# Proteins co-purifying with GFP-tagged BANF1 from mock-infected wild boar lung (WSL) cells

Barrier-to-autointegration factor 1 (BANF1, also called BAF) is a small DNA-bridging protein. It links chromatin to the inner nuclear membrane through LEM-domain proteins such as emerin and thymopoietin (LAP2), and it damps the cGAS/STING interferon response. Wild boar lung-derived WSL cells, which support African swine fever virus growth, were transfected with GFP-BANF1 or GFP alone and mock-infected. GFP-tagged complexes were then captured on anti-GFP beads from nuclease-treated lysates.

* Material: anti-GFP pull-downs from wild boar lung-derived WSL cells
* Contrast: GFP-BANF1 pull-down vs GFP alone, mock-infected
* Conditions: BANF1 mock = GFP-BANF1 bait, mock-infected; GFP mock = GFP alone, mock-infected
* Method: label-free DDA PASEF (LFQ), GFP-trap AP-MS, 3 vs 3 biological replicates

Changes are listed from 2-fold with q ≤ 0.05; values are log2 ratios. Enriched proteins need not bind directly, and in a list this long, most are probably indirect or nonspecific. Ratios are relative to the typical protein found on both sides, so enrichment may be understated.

Of 1039 proteins compared, 179 were enriched.

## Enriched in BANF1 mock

| Gene or accession | Protein | Log2 ratio | Consistent replicates |
| --- | --- | --- | --- |
| ENSSSCP00000065894 | ENSSSCG00000001137 H1.3 linker histone cluster member - HGNC:4717 | +7.3 | 3/3 |
| TFAM | Transcription factor A, mitochondrial | +6.4 | 3/3 |
| ENSSSCP00000055912 | ENSSSCG00000029097 regulator of chromosome condensation 1 - VGNC Symbol VGNC:92175 | +6.4 | 3/3 |
| ENSSSCP00000027849 | ENSSSCG00000033566 descr. not available | +6.3 | 3/3 |
| TOP2A | DNA topoisomerase 2-alpha | +5.9 | 3/3 |
| ENSSSCP00000048730 | ENSSSCG00000037777 emerin - VGNC Symbol VGNC:87675 | +5.1 | 3/3 |
| ENSSSCP00000042248 | ENSSSCG00000006496 lamin A/C - VGNC Symbol VGNC:98815 | +4.1 | 3/3 |
| ENSSSCP00000022104 | ENSSSCG00000023660 poly(ADP-ribose) polymerase 1 - VGNC Symbol VGNC:96677 | +3.8 | 3/3 |
| ENSSSCP00000031892 | ENSSSCG00000003485 regulator of chromosome condensation 2 - VGNC Symbol VGNC:98547 | +3.5 | 3/3 |
| ENSSSCP00000022710 | ENSSSCG00000026302 marker of proliferation Ki-67 - VGNC Symbol VGNC:90244 | +3.1 | 3/3 |
| ENSSSCP00000020162 | ENSSSCG00000030369 tyrosyl-tRNA synthetase 1 - VGNC Symbol VGNC:98680 | +2.9 | 3/3 |
| ENSSSCP00000051046 | ENSSSCG00000007721 ral transcription factor IIi - VGNC Symbol VGNC:88736 | +2.8 | 3/3 |
| ENSSSCP00000038233 | ENSSSCG00000032914 mesencephalic astrocyte derived neurotrophic factor - VGNC Symbol VGNC:89973 | +2.8 | 3/3 |
| ENSSSCP00000010565 | ENSSSCG00000009898 GCN1 activator of EIF2AK4 - VGNC Symbol VGNC:88390 | +2.7 | 3/3 |
| ENSSSCP00000015156 | ENSSSCG00000014248 lamin B1 - VGNC Symbol VGNC:89760 | +2.7 | 3/3 |
| ENSSSCP00000005639 | ENSSSCG00000005247 tight junction protein 2 - VGNC Symbol VGNC:103188 | +2.6 | 3/3 |
| ENSSSCP00000061423 | ENSSSCG00000017822 replication protein A1 - VGNC Symbol VGNC:92413 | +2.5 | 3/3 |
| ENSSSCP00000023848 | ENSSSCG00000027407 myosin heavy chain 14 - VGNC Symbol VGNC:90511 | +2.5 | 3/3 |
| ENSSSCP00000058522 | ENSSSCG00000039324 FLII actin remodeling protein - VGNC Symbol VGNC:88154 | +2.3 | 3/3 |
| ENSSSCP00000049041 | ENSSSCG00000013062 metastasis associated 1 family member 2 - VGNC Symbol VGNC:90435 | +2.3 | 3/3 |
| ENSSSCP00000006461 | ENSSSCG00000006051 collagen triple helix repeat containing 1 - VGNC Symbol VGNC:87061 | +2.2 | 3/3 |
| CYCS | Cytochrome c | +2.2 | 3/3 |
| ENSSSCP00000019782 | ENSSSCG00000026617 eukaryotic translation initiation factor 2 subunit beta - VGNC Symbol VGNC:96265 | +2.1 | 3/3 |
| ENSSSCP00000028530 | ENSSSCG00000001346 ATP binding cassette subfamily F member 1 - VGNC Symbol VGNC:84966 | +2.1 | 3/3 |
| RPL31 | Large ribosomal subunit protein eL31 | +2.1 | 3/3 |
| ENSSSCP00000035493 | ENSSSCG00000010877 heterogeneous nuclear ribonucleoprotein U - HGNC:5048 | +2.1 | 3/3 |
| ENSSSCP00000021552 | ENSSSCG00000030053 archain 1 - VGNC Symbol VGNC:85443 | +2.0 | 3/3 |
| ENSSSCP00000034016 | ENSSSCG00000005671 carnitine O-acetyltransferase - VGNC Symbol VGNC:86976 | +2.0 | 3/3 |
| ENSSSCP00000031130 | ENSSSCG00000016075 splicing factor 3b subunit 1 - VGNC Symbol VGNC:95492 | +2.0 | 3/3 |
| ENSSSCP00000064571 | ENSSSCG00000017168 septin 9 - VGNC Symbol VGNC:92726 | +1.9 | 3/3 |
| ENSSSCP00000070623 | ENSSSCG00000043470 descr. not available | +1.9 | 3/3 |
| ENSSSCP00000020740 | ENSSSCG00000028019 leucine rich repeat containing 59 - VGNC Symbol VGNC:98082 | +1.9 | 3/3 |
| ENSSSCP00000041757 | ENSSSCG00000025830 nucleoporin 93 - VGNC Symbol VGNC:90987 | +1.9 | 3/3 |
| ENSSSCP00000059181 | ENSSSCG00000017054 cytoplasmic FMR1 interacting protein 2 - VGNC Symbol VGNC:87127 | +1.8 | 3/3 |
| ENSSSCP00000000165 | ENSSSCG00000000158 RNA 2 3-cyclic phosphate and 5-OH ligase - VGNC Symbol VGNC:92492 | +1.8 | 3/3 |
| ENSSSCP00000031795 | ENSSSCG00000016974 microtubule associated protein 1B - VGNC Symbol VGNC:89979 | +1.8 | 3/3 |
| ENSSSCP00000048699 | ENSSSCG00000033673 solute carrier family 25 member 6 - VGNC Symbol VGNC:98321 | +1.8 | 3/3 |
| ENSSSCP00000032057 | ENSSSCG00000034137 peptidylprolyl isomerase B - VGNC Symbol VGNC:98210 | +1.8 | 3/3 |
| ENSSSCP00000036131 | ENSSSCG00000029251 microtubule associated protein 4 - VGNC Symbol VGNC:103071 | +1.7 | 3/3 |
| ENSSSCP00000063028 | ENSSSCG00000004432 histone deacetylase 2 - VGNC Symbol VGNC:88813 | +1.7 | 3/3 |
| ENSSSCP00000068048 | ENSSSCG00000024692 ribosome binding protein 1 - VGNC Symbol VGNC:95474 | +1.7 | 3/3 |
| ENSSSCP00000072986 | ENSSSCG00000040990 descr. not available | +1.6 | 3/3 |
| ENSSSCP00000013928 | ENSSSCG00000013094 damage specific DNA binding protein 1 - VGNC Symbol VGNC:87202 | +1.6 | 3/3 |
| ENSSSCP00000055743 | ENSSSCG00000006261 transcription elongation factor A1 - VGNC Symbol VGNC:93811 | +1.6 | 3/3 |
| ENSSSCP00000036609 | ENSSSCG00000016174 fibronectin 1 - VGNC Symbol VGNC:96305 | +1.6 | 3/3 |
| ENSSSCP00000001984 | ENSSSCG00000001814 IQ motif containing GTPase activating protein 1 - HGNC:6110 | +1.6 | 3/3 |
| ENSSSCP00000007190 | ENSSSCG00000006740 ATPase Na+/K+ transporting subunit alpha 1 - VGNC Symbol VGNC:98735 | +1.6 | 3/3 |
| ENSSSCP00000060242 | ENSSSCG00000012459 apolipoprotein O like - HGNC:24009 | +1.5 | 3/3 |
| ENSSSCP00000053326 | ENSSSCG00000040738 dynein cytoplasmic 1 heavy chain 1 - HGNC:2961 | +1.5 | 3/3 |
| ENSSSCP00000006809 | ENSSSCG00000006386 COPI coat complex subunit alpha - VGNC Symbol VGNC:86895 | +1.5 | 3/3 |
| ENSSSCP00000065643 | ENSSSCG00000024564 inner membrane mitochondrial protein - VGNC Symbol VGNC:89124 | +1.5 | 3/3 |
| ENSSSCP00000014004 | ENSSSCG00000013174 catenin delta 1 - VGNC Symbol VGNC:87067 | +1.5 | 3/3 |
| ENSSSCP00000011267 | ENSSSCG00000010576 nucleolar and coiled-body phosphoprotein 1 - VGNC Symbol VGNC:90818 | +1.5 | 3/3 |
| ENSSSCP00000002999 | ENSSSCG00000035983 tubulin polymerization promoting protein family member 3 - VGNC Symbol VGNC:94346 | +1.4 | 3/3 |
| ENSSSCP00000010925 | ENSSSCG00000010247 DExD-box helicase 21 - VGNC Symbol VGNC:87215 | +1.4 | 3/3 |
| ENSSSCP00000052037 | ENSSSCG00000011769 FMR1 autosomal homolog 1 - HGNC:4023 | +1.4 | 3/3 |
| ENSSSCP00000032611 | ENSSSCG00000032092 DEAD-box helicase 5 - VGNC Symbol VGNC:87226 | +1.4 | 3/3 |
| ENSSSCP00000065735 | ENSSSCG00000038646 ENAH actin regulator - HGNC:18271 | +1.4 | 3/3 |
| ENSSSCP00000014656 | ENSSSCG00000013784 DnaJ heat shock protein family (Hsp40) member B1 - VGNC Symbol VGNC:96614 | +1.4 | 3/3 |
| ENSSSCP00000032171 | ENSSSCG00000035080 ribosomal protein L23a - VGNC Symbol VGNC:92426 | +1.4 | 3/3 |
| ENSSSCP00000044211 | ENSSSCG00000016019 NCK associated protein 1 - VGNC Symbol VGNC:96432 | +1.4 | 3/3 |
| ENSSSCP00000073289 | ENSSSCG00000024578 pleckstrin homology like domain family B member 1 - VGNC Symbol VGNC:91398 | +1.4 | 3/3 |
| ENSSSCP00000061175 | ENSSSCG00000031236 GLI pathosis related 2 - VGNC Symbol VGNC:98023 | +1.3 | 3/3 |
| ENSSSCP00000003066 | ENSSSCG00000002846 DnaJ heat shock protein family (Hsp40) member A2 - VGNC Symbol VGNC:96621 | +1.3 | 3/3 |
| ENSSSCP00000016026 | ENSSSCG00000036296 ribosomal protein S25 - HGNC:10413 | +1.3 | 3/3 |
| EIF2S1 | Eukaryotic translation initiation factor 2 subunit 1 | +1.2 | 3/3 |
| ENSSSCP00000012018 | ENSSSCG00000011272 ribosomal protein L14 - NCBI gene (formerly Entrezgene) 100037994 | +1.2 | 3/3 |
| ENSSSCP00000042588 | ENSSSCG00000015214 STT3 oligosaccharyltransferase complex catalytic subunit A - VGNC Symbol VGNC:93581 | +1.2 | 3/3 |
| ENSSSCP00000012482 | ENSSSCG00000011710 eukaryotic translation initiation factor 2A - VGNC Symbol VGNC:87605 | +1.2 | 3/3 |
| ENSSSCP00000048317 | ENSSSCG00000014569 descr. not available | +1.2 | 3/3 |
| ENSSSCP00000037912 | ENSSSCG00000011027 kinesin family member 5B - VGNC Symbol VGNC:96393 | +1.2 | 3/3 |
| CRYAB | Alpha-crystallin B chain | +1.2 | 3/3 |
| ENSSSCP00000035888 | ENSSSCG00000016661 septin 7 - VGNC Symbol VGNC:92724 | +1.2 | 3/3 |
| ENSSSCP00000022034 | ENSSSCG00000020666 EH domain containing 4 - VGNC Symbol VGNC:87598 | +1.2 | 3/3 |
| ENSSSCP00000011734 | ENSSSCG00000011000 DnaJ heat shock protein family (Hsp40) member A1 - NCBI gene (formerly Entrezgene) 100512008 | +1.2 | 3/3 |
| ENSSSCP00000049513 | ENSSSCG00000024655 prohibitin 2 - VGNC Symbol VGNC:91369 | +1.2 | 3/3 |
| RPL29 | Large ribosomal subunit protein eL29 | +1.2 | 3/3 |
| ENSSSCP00000000742 | ENSSSCG00000000696 NOP2 nucleolar protein - VGNC Symbol VGNC:103306 | +1.1 | 3/3 |
| ENSSSCP00000019779 | ENSSSCG00000021461 SNF8 subunit of ESCRT-II - VGNC Symbol VGNC:93288 | +1.1 | 3/3 |
| ENSSSCP00000013421 | ENSSSCG00000012623 solute carrier family 25 member 5 - VGNC Symbol VGNC:93022 | +1.1 | 3/3 |
| ENSSSCP00000051191 | ENSSSCG00000023245 non-POU domain containing octamer binding - HGNC:7871 | +1.1 | 3/3 |
| ENSSSCP00000000178 | ENSSSCG00000000171 cytoskeleton associated protein 4 - VGNC Symbol VGNC:86716 | +1.1 | 3/3 |
| ENSSSCP00000071259 | ENSSSCG00000012657 apoptosis inducing factor mitochondria associated 1 - VGNC Symbol VGNC:85198 | +1.1 | 3/3 |
| ENSSSCP00000010408 | ENSSSCG00000009746 RAN member RAS oncogene family - HGNC:9846 | +1.1 | 3/3 |
| ENSSSCP00000057826 | ENSSSCG00000038914 SEC61 translocon subunit beta - VGNC Symbol VGNC:92683 | +1.1 | 3/3 |
| ENSSSCP00000045882 | ENSSSCG00000013889 descr. not available | +1.1 | 3/3 |
| ENSSSCP00000018597 | ENSSSCG00000017549 prohibitin - VGNC Symbol VGNC:91368 | +1.1 | 3/3 |
| ENSSSCP00000056369 | ENSSSCG00000024912 WD repeat domain 5 - VGNC Symbol VGNC:98412 | +1.1 | 3/3 |
| ENSSSCP00000049432 | ENSSSCG00000039460 ribosomal protein L28 - VGNC Symbol VGNC:98604 | +1.1 | 3/3 |
| ENSSSCP00000005227 | ENSSSCG00000004854 tight junction protein 1 - VGNC Symbol VGNC:94005 | +1.1 | 3/3 |
| ENSSSCP00000026961 | ENSSSCG00000029005 karyopherin subunit alpha 2 - VGNC Symbol VGNC:89561 | +1.1 | 3/3 |
| ENSSSCP00000068280 | ENSSSCG00000015336 solute carrier family 25 member 13 - VGNC Symbol VGNC:92992 | +1.1 | 3/3 |
| ENSSSCP00000030822 | ENSSSCG00000008675 leucine zipper and EF-hand containing transmembrane protein 1 - VGNC Symbol VGNC:89687 | +1.1 | 3/3 |
| ENSSSCP00000060692 | ENSSSCG00000011952 ribosomal protein L24 - HGNC:10325 | +1.0 | 3/3 |
| ENSSSCP00000039919 | ENSSSCG00000013630 dynamin 2 - VGNC Symbol VGNC:87381 | +1.0 | 3/3 |
| ENSSSCP00000058333 | ENSSSCG00000031838 descr. not available | +1.0 | 3/3 |
| ENSSSCP00000038722 | ENSSSCG00000020964 SEC22 homolog B vesicle trafficking protein - HGNC:10700 | +1.0 | 3/3 |
| ENSSSCP00000059845 | ENSSSCG00000010726 BUB3 mitotic checkpoint protein - VGNC Symbol VGNC:97905 | +1.0 | 3/3 |
| ENSSSCP00000056825 | ENSSSCG00000017142 BAR/IMD domain containing adaptor protein 2 - VGNC Symbol VGNC:85748 | +1.0 | 3/3 |
| ENSSSCP00000061533 | ENSSSCG00000010116 solute carrier family 25 member 1 - VGNC Symbol VGNC:92990 | +1.0 | 3/3 |
| ENSSSCP00000045513 | ENSSSCG00000032472 solute carrier family 25 member 11 - VGNC Symbol VGNC:92991 | +1.0 | 3/3 |

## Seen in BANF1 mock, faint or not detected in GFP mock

| Gene or accession | Description | Replicates detected |
| --- | --- | --- |
| ENSSSCP00000059661 | ENSSSCG00000042208 H2A.X variant histone - HGNC:4739 | 3/3 |
| ENSSSCP00000057078 | ENSSSCG00000047079 descr. not available | 3/3 |
| ENSSSCP00000034647 | ENSSSCG00000000887 of 1 Hsap:thymopoietin - HGNC:11875 | 3/3 |
| ENSSSCP00000032411 | ENSSSCG00000032242 high mobility group AT-hook 1 - VGNC Symbol VGNC:103070 | 3/3 |
| ENSSSCP00000050633 | ENSSSCG00000014307 H2A histone family member Y - NCBI gene (formerly Entrezgene) 100512769 | 3/3 |
| ENSSSCP00000001145 | ENSSSCG00000001075 DEK proto-oncogene - HGNC:2768 | 3/3 |
| ENSSSCP00000010363 | ENSSSCG00000009704 high mobility group box 2 - VGNC Symbol VGNC:88902 | 3/3 |
| ENSSSCP00000009955 | ENSSSCG00000009327 high mobility group box 1 - NCBI gene (formerly Entrezgene) 445521 | 3/3 |
| ENSSSCP00000073685 | ENSSSCG00000016738 H2A.Z variant histone 2 - HGNC:20664 | 3/3 |
| ENSSSCP00000056247 | ENSSSCG00000002506 VRK serine/threonine kinase 1 - VGNC Symbol VGNC:98408 | 3/3 |
| ENSSSCP00000037051 | ENSSSCG00000033672 H1.4 linker histone cluster member - HGNC:4718 | 3/3 |
| ENSSSCP00000055891 | ENSSSCG00000035908 of 1 Hsap:high mobility group box 3 - HGNC:5004 | 3/3 |
| ENSSSCP00000070195 | ENSSSCG00000000887 of 1 Hsap:thymopoietin - HGNC:11875 | 3/3 |
| ENSSSCP00000024112 | ENSSSCG00000023033 poly(ADP-ribose) polymerase family member 3 - HGNC:273 | 3/3 |
| ENSSSCP00000058906 | ENSSSCG00000039348 H1.0 linker histone - HGNC:4714 | 3/3 |
| ENSSSCP00000067217 | ENSSSCG00000033733 of 1 Hsap:high mobility group nucleosome binding domain 1 - HGNC:4984 | 3/3 |
| ENSSSCP00000024875 | ENSSSCG00000029059 structure specific recognition protein 1 - VGNC Symbol VGNC:93494 | 3/3 |
| ENSSSCP00000023332 | ENSSSCG00000028310 down-regulator of transcription 1 - VGNC Symbol VGNC:87435 | 3/3 |
| ENSSSCP00000024116 | ENSSSCG00000023482 DnaJ heat shock protein family (Hsp40) member C9 - VGNC Symbol VGNC:96681 | 3/3 |
| ENSSSCP00000019628 | ENSSSCG00000024770 DNA ligase 3 - VGNC Symbol VGNC:89721 | 3/3 |
| ENSSSCP00000022646 | ENSSSCG00000022900 SPT16 homolog facilitates chromatin remodeling subunit - VGNC Symbol VGNC:93622 | 3/3 |
| ENSSSCP00000033116 | ENSSSCG00000040294 of 1 Hsap:SUB1 regulator of transcription - HGNC:19985 | 3/3 |
| ENSSSCP00000045801 | ENSSSCG00000034207 CCAAT enhancer binding protein beta - VGNC Symbol VGNC:95883 | 3/3 |
| ENSSSCP00000044234 | ENSSSCG00000013249 cytoskeleton associated protein 5 - VGNC Symbol VGNC:86717 | 3/3 |
| ENSSSCP00000047451 | ENSSSCG00000000364 SAP domain containing ribonucleoprotein - VGNC Symbol VGNC:99729 | 3/3 |
| ENSSSCP00000035995 | ENSSSCG00000007719 of 1 Hsap:CAP-Gly domain containing linker protein 2 - HGNC:2586 | 3/3 |
| ENSSSCP00000023698 | ENSSSCG00000020931 mutS homolog 6 - VGNC Symbol VGNC:90420 | 3/3 |
| ENSSSCP00000024326 | ENSSSCG00000028278 RNA polymerase II subunit A - VGNC Symbol VGNC:91646 | 3/3 |
| ENSSSCP00000061907 | ENSSSCG00000034742 methyl-CpG binding protein 2 - VGNC Symbol VGNC:90101 | 3/3 |
| ENSSSCP00000053771 | ENSSSCG00000037267 MYC associated factor X - VGNC Symbol VGNC:90046 | 3/3 |
| ENSSSCP00000073291 | ENSSSCG00000003253 myeloid associated differentiation marker - VGNC Symbol VGNC:98508 | 3/3 |
| ENSSSCP00000021651 | ENSSSCG00000028149 thymocyte nuclear protein 1 - VGNC Symbol VGNC:93974 | 3/3 |
| ENSSSCP00000020092 | ENSSSCG00000000058 small nuclear ribonucleoprotein 13 - NCBI gene (formerly Entrezgene) 100155420 | 3/3 |
| ENSSSCP00000026875 | ENSSSCG00000000382 SWI/SNF related matrix associated actin dependent regulator of chromatin subfamily c member 2 - VGNC Symbol VGNC:93232 | 3/3 |
| ENSSSCP00000067604 | ENSSSCG00000000469 LEM domain containing 3 - VGNC Symbol VGNC:89679 | 3/3 |
| ENSSSCP00000036333 | ENSSSCG00000032831 BRI3 binding protein - VGNC Symbol VGNC:85879 | 3/3 |
| ENSSSCP00000023570 | ENSSSCG00000007355 DNA topoisomerase I - HGNC:11986 | 3/3 |
| ENSSSCP00000032247 | ENSSSCG00000010556 paired box 2 - VGNC Symbol VGNC:91192 | 3/3 |
| ENSSSCP00000033279 | ENSSSCG00000009047 SWI/SNF related matrix associated actin dependent regulator of chromatin subfamily a member 5 - VGNC Symbol VGNC:93228 | 3/3 |
| ENSSSCP00000047274 | ENSSSCG00000001520 LEM domain nuclear envelope protein 2 - VGNC Symbol VGNC:89678 | 3/3 |
| ENSSSCP00000032510 | ENSSSCG00000033919 doublecortin like kinase 1 - HGNC:2700 | 3/3 |
| ENSSSCP00000056706 | ENSSSCG00000000059 X-ray repair cross complementing 6 - VGNC Symbol VGNC:95011 | 3/3 |
| ENSSSCP00000062048 | ENSSSCG00000012965 DR1 associated protein 1 - VGNC Symbol VGNC:87438 | 3/3 |
| ENSSSCP00000036965 | ENSSSCG00000006866 dihydrolipoamide branched chain transacylase E2 - VGNC Symbol VGNC:87169 | 3/3 |
| ENSSSCP00000033286 | ENSSSCG00000007031 DNA polymerase beta - HGNC:9174 | 3/3 |
| ENSSSCP00000055660 | ENSSSCG00000000580 RecQ like helicase - VGNC Symbol VGNC:92195 | 3/3 |
| ENSSSCP00000044669 | ENSSSCG00000002143 poly(ADP-ribose) polymerase 2 - HGNC:272 | 3/3 |
| ENSSSCP00000070274 | ENSSSCG00000013629 SWI/SNF related matrix associated actin dependent regulator of chromatin subfamily a member 4 - VGNC Symbol VGNC:93227 | 3/3 |
| ENSSSCP00000004882 | ENSSSCG00000004528 methyl-CpG binding domain protein 2 - VGNC Symbol VGNC:90048 | 3/3 |
| ENSSSCP00000035461 | ENSSSCG00000013884 microtubule associated protein 1S - VGNC Symbol VGNC:89980 | 3/3 |
| ENSSSCP00000054824 | ENSSSCG00000005183 PC4 and SFRS1 interacting protein 1 - VGNC Symbol VGNC:91898 | 3/3 |
| ENSSSCP00000051268 | ENSSSCG00000013938 GATA zinc finger domain containing 2A - VGNC Symbol VGNC:88368 | 3/3 |
| ENSSSCP00000014092 | ENSSSCG00000013260 midkine - VGNC Symbol VGNC:100167 | 3/3 |
| ENSSSCP00000073812 | ENSSSCG00000003583 replication protein A2 - VGNC Symbol VGNC:92414 | 3/3 |
| ENSSSCP00000013979 | ENSSSCG00000013147 FAM111 trypsin like peptidase B - VGNC Symbol VGNC:87889 | 3/3 |
| ENSSSCP00000046124 | ENSSSCG00000006562 GATA zinc finger domain containing 2B - VGNC Symbol VGNC:88369 | 3/3 |
| ENSSSCP00000014385 | ENSSSCG00000013539 ral transcription factor IIF subunit 1 - VGNC Symbol VGNC:88732 | 3/3 |
| ENSSSCP00000048521 | ENSSSCG00000010345 growth hormone inducible transmembrane protein - VGNC Symbol VGNC:88442 | 3/3 |
| ENSSSCP00000038203 | ENSSSCG00000006502 Rho/Rac guanine nucleotide exchange factor 2 - VGNC Symbol VGNC:85493 | 3/3 |
| ENSSSCP00000011962 | ENSSSCG00000011213 DNA topoisomerase II beta - VGNC Symbol VGNC:94311 | 3/3 |
| ENSSSCP00000072195 | ENSSSCG00000008125 non-SMC condensin I complex subunit H - VGNC Symbol VGNC:90601 | 3/3 |
| ENSSSCP00000028199 | ENSSSCG00000026781 ankyrin repeat and LEM domain containing 2 - VGNC Symbol VGNC:85318 | 3/3 |
| ENSSSCP00000011978 | ENSSSCG00000011229 STT3 oligosaccharyltransferase complex catalytic subunit B - VGNC Symbol VGNC:93582 | 3/3 |
| ENSSSCP00000021941 | ENSSSCG00000011621 SEC61 translocon subunit alpha 1 - VGNC Symbol VGNC:92682 | 3/3 |
| ENSSSCP00000073393 | ENSSSCG00000003195 polynucleotide kinase 3-phosphatase - VGNC Symbol VGNC:91595 | 3/3 |
| ENSSSCP00000042197 | ENSSSCG00000026784 lamin B2 - VGNC Symbol VGNC:89761 | 3/3 |
| ENSSSCP00000057140 | ENSSSCG00000006625 regulatory factor X5 - VGNC Symbol VGNC:92246 | 3/3 |
| ENSSSCP00000039706 | ENSSSCG00000016488 single stranded DNA binding protein 1 - VGNC Symbol VGNC:93479 | 3/3 |
| ENSSSCP00000007011 | ENSSSCG00000006577 S100 calcium binding protein A5 - VGNC Symbol VGNC:92544 | 3/3 |
| ENSSSCP00000021177 | ENSSSCG00000029203 TOX high mobility group box family member 4 - VGNC Symbol VGNC:98382 | 3/3 |
| ENSSSCP00000014606 | ENSSSCG00000013737 ribonuclease H2 subunit A - VGNC Symbol VGNC:92338 | 3/3 |
| ENSSSCP00000043376 | ENSSSCG00000003204 VRK serine/threonine kinase 3 - VGNC Symbol VGNC:98409 | 3/3 |
| ENSSSCP00000020316 | ENSSSCG00000028531 of 2 Hsap:SH3 domain binding protein 1 - HGNC:10824 | 3/3 |
| ENSSSCP00000072148 | ENSSSCG00000022417 HNF1 homeobox B - NCBI gene (formerly Entrezgene) 397002 | 3/3 |
| ENSSSCP00000046502 | ENSSSCG00000032182 CGG triplet repeat binding protein 1 - VGNC Symbol VGNC:86615 | 3/3 |
| ENSSSCP00000056260 | ENSSSCG00000004695 WD repeat domain 76 - VGNC Symbol VGNC:94941 | 3/3 |
| ENSSSCP00000012104 | ENSSSCG00000011351 translation machinery associated 7 homolog - HGNC:26932 | 3/3 |
| ENSSSCP00000040902 | ENSSSCG00000003555 high mobility group nucleosomal binding domain 2 - NCBI gene (formerly Entrezgene) 100524500 | 3/3 |

The enriched proteins form the known BANF1 neighbourhood: the LEM-domain protein thymopoietin, emerin, lamins A/C and B1, the BANF1 kinase VRK1 and the related VRK3, and many chromatin proteins such as linker histones, H2A variants, HMGB1/2, HMGA1 and DEK. The lysates were treated with nuclease, which limits but may not fully remove DNA-mediated co-purification of chromatin proteins.